Title: Small molecules in human vitreous humor from epiretinal membrane patients (HILIC LC-MS, positive mode)

Undiluted vitreous humor was aspirated next to the epiretinal membrane during vitrectomy in patients with no prior anti-VEGF injection or laser treatment. These eyes serve as non-neovascular controls in a study of proliferative diabetic retinopathy, where fatty-acid oxidation by-products such as acylcarnitines were of interest. Extracts were profiled by untargeted hydrophilic-interaction chromatography with positive-mode mass spectrometry.

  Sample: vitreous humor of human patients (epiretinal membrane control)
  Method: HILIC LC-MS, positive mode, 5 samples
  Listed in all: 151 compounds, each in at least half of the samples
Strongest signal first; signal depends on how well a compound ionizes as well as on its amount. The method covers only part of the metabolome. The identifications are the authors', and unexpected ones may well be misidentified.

  Phenylalanine
  Leucine
  Valine
  SDMA
  Isoleucine
  ADMA
  Tyrosine
  Tryptophan
  N1-Acetylspermidine
  N-Acetylgalactosamine
  1-Methylhistamine
  Carnitine
  Creatinine
  Arginine
  Aminoisobutyric acid
  CAR 2:0
  Creatine
  Betaine
  Glutamine
  Pseudouridine
  Methionine sulfoxide
  2'-O-Methyladenosine
  Xanthosine
  DMGV
  Putrescine
  Choline
  2-Aminooctanoic acid
  Lysine
  Phenylacetylglutamine
  Hypoxanthine
  Histidine
  Proline betaine
  Glutamyl-Lysine
  Glycerophosphocholine
  Imidazoleacetic acid
  LPC 18:1
  Taurine
  N1-Methyl-2-pyridone-5-carboxamide
  CAR 3:0
  LPC 18:2
  Caffeine
  PC 36:2
  Trimethyllysine
  S-Methylcysteine S-oxide
  1-Methyladenosine
  N-Acetylaspartic acid
  Proline
  CAR 14:2
  CAR 5:0
  CAR 4:0
  Pyridoxamine
  Homoarginine
  Adrenochrome
  7-Methylguanine
  Methionine
  NMMA
  1-Methylhistidine
  Urocanic acid
  Cytidine
  Xanthine
  Myristoleic acid
  Ornithine
  3-Methylhistidine
  N6,N6-Dimethyllysine
  Gamma-butyrobetaine
  Trigonelline
  N-Acetylspermidine
  Threonine
  N4-Acetylcytidine
  SM with a 18:0 acyl chain
  Adenosine
  CAR 5:0;DC
  Cortisol
  TG 46:2
  Nicotinamide
  Sphingosine (tentative)
  TG 44:1
  CAR 5:1
  Cyclohexylamine
  Alanine
  3-Methylxanthine
  Citrulline
  Serine
  Inosine
  1-Methylnicotinamide
  SM 34:1;O2
  N-Acetylputrescine
  Asparagine
  SM with a 18:1 acyl chain
  1-Methylguanine
  LPC 18:3
  4-Hydroxy-3-methylacetophenone
  CAR 4:0;OH
  N-Acetylalanine
  7-Methylxanthine
  4-Acetamidobutanoic acid
  Phosphocholine
  Cortisone
  LPC 18:0
  PC 30:0
  1-Methylguanosine
  Pantothenol
  CAR DC 3:0;Me
  Phytosphingosine
  5-Methylcytidine
  PC 34:3
  SM 38:1;O2
  N-Acetylhistidine
  N2,N2-Dimethylguanosine
  5'-Methylthioadenosine
  TG 44:2
  N-alpha-Acetylarginine
  N-Lauroylglycine
  Guanine
  Dimethylglycine
  Pyroglutamic acid
  Allantoin
  5-Acetylamino-6-amino-3-methyluracil
  Hydroxyproline
  Hippuric acid
  CAR 6:0
  6,8-Dihydroxypurine
  TG 46:3
  Sphingosine
  CAR 10:0
  Linoleoyl ethanolamide
  N-Acetylmethionine
  Kynurenic acid
  Methyl N-methylanthranilate
  Cytosine
  N-Carbamoyl-beta-alanine
  Histamine
  GABA
  Glutamic acid
  N6-Acetyllysine
  4-Hydroxyhippuric acid
  DG 36:3
  3-Methoxytyramine
  CAR 8:0
  N-Acetylornithine
  Cotinine
  CAR 12:0
  CAR 12:1
  Pterin
  Acetylcholine
  Glycine
  Imidazolepropionic acid
  Guanidoacetic acid
  Sphinganine
  Methylguanidine
  5-Methylcytosine

Phenylalanine, leucine and valine lead the list, with the methylated arginines SDMA and ADMA interspersed among isoleucine, tyrosine and tryptophan. Free carnitine and acetylcarnitine (CAR 2:0) are the most prominent carnitine species, with longer-chain acylcarnitines far lower.